**Glyoxylate/hydroxypyruvate reductase HPR3 (HPR3), Arabidopsis thaliana**

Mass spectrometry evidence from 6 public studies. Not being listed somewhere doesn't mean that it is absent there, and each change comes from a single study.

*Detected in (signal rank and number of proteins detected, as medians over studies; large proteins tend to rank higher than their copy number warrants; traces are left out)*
seed	no. 1900 of 7800 (1 study)
dry seed	no. 1800 of 2800 (1 study)
seedling	no. 3900 of 6100 (1 study)

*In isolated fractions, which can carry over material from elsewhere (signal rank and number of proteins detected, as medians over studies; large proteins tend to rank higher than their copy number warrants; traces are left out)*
seed, polysomes	no. 1900 of 6400 (1 study)

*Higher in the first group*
seeds of Arabidopsis thaliana accession Cvi-0 vs seeds of Arabidopsis thaliana accession Col-0 | Cvi-0 vs Col-0, imbibed seeds, polysomal fraction | 2.2-fold (n=3)
Arabidopsis thaliana Col-0 plants | nitrogen starvation vs control with nitrogen | 1.5-fold (n=4)
Arabidopsis thaliana plants | nitrogen starvation vs control with nitrogen, in atg5 knockout | 2.8-fold (n=4)
Arabidopsis thaliana plants | nitrogen starvation vs control with nitrogen, in atg8 nine-gene mutant | 1.8-fold (n=4)

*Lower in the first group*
roots of 11-day-old Arabidopsis thaliana seedlings | 10 mM KNO3 vs 1 mM KNO3, in Col-0 wild type | 2.3-fold (n=4)